**Protein CBP3, mitochondrial (CBP3) in Saccharomyces cerevisiae**

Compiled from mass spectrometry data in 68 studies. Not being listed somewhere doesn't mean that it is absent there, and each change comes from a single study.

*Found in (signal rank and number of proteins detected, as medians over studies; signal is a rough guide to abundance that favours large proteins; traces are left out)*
- cultured cells | #1400 of 3500 (52 studies, middle half 1000 to 1700)
- colonies | #1400 of 2500 (1 study)
- meiotic cells | #1400 of 2600 (1 study)

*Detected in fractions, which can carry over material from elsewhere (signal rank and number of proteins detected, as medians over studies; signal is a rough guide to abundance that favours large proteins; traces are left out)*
- cultured cells, mitochondria | #220 of 2600 (7 studies, 83 to 460)
- cultured cells, carbonate-washed membranes | #530 of 2900 (1 study)
- cultured cells, 3,000 g pellet | #770 of 3900 (1 study)
- cultured cells, 1,000 g pellet | #890 of 3900 (1 study)
- cultured cells, nucleus | #840 of 3400 (2 studies, 700 to 980)
- cultured cells, chromatin | #980 of 4300 (2 studies, 590 to 1400)
- cultured cells, crude membranes | #920 of 3500 (1 study)

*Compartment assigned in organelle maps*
- mitochondrion | yeast cells

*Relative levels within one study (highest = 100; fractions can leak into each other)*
- fractions of cultured cells: ER membranes, Rtn1 immunoisolation 100, carbonate-washed membranes 85, crude membranes 52, whole 34
- fractions of cultured cells: 3,000 g pellet 100, 1,000 g pellet 77, 6,000 g pellet 28

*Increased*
- ethanol vs glucose as carbon source, wild type — Saccharomyces cerevisiae cells — 2.4-fold (n=4)
- oleate vs glucose as carbon source — whole cells of Saccharomyces cerevisiae strain BY4741 — 1.6-fold (n=4)

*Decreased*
- nitrogen limitation (C/N 50) vs carbon limitation — Saccharomyces cerevisiae chemostat cultures at dilution rate 0.2 per hour — 1.8-fold (n=2)
- nitrogen limitation (C/N 115) vs carbon limitation — Saccharomyces cerevisiae chemostat cultures at dilution rate 0.2 per hour — 2-fold (n=2)
- desiccated and rehydrated soluble fraction vs total lysate — clarified lysate of Saccharomyces cerevisiae BY4742 cells from log-phase culture — 2-fold (n=3)

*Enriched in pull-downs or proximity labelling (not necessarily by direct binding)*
- Mic60-PA pull-down vs untagged wild-type control — Protein A affinity purifications from Saccharomyces cerevisiae mitochondria — 2.1-fold (n=4)
- Psd1-His vs untagged wild type — Psd1-His containing complexes from mitochondria of Saccharomyces cerevisiae — 2.8-fold (n=4)
- Aim11-HA pull-down vs empty vector — anti-HA immunoprecipitates from isolated mitochondria of Saccharomyces cerevisiae — 3.1-fold (n=2)

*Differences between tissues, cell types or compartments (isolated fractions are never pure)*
- pellet vs supernatant fraction, unstressed — high-speed sedimentation fractions of cross-linked lysate of Saccharomyces cerevisiae cells expressing Myc-tagged Tpk3 — 2.7-fold higher (n=3)
- Elo3-isolated ER membranes vs whole cell lysate — Saccharomyces cerevisiae cells expressing Elo3 bait grown in SCD complete medium — 2.4-fold higher (n=3)
- Rtn1-isolated ER membranes vs whole cell lysate — Saccharomyces cerevisiae cells expressing Rtn1 bait grown in SCD complete medium — 2.3-fold higher (n=3)